**Schizosaccharomyces pombe hta1 – Histone H2A-alpha**

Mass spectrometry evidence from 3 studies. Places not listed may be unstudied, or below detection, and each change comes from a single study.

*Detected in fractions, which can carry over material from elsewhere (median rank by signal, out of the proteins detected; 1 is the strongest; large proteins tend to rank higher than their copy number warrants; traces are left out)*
* cultured cells, culture medium | #220 of 2800 (1 study)

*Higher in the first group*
* phosphate-free medium for 8 h vs before starvation, in Schizosaccharomyces pombe whole-cell lysates: 1.3-fold
* phosphate-free medium for 12 h vs before starvation, in Schizosaccharomyces pombe whole-cell lysates: 1.3-fold

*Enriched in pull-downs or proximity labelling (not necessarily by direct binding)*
* GFP-CENP-A (Cnp1) pull-down vs untagged control, in anti-GFP pull-downs of MNase-solubilized chromatin from fission yeast cells: 160-fold (n=4)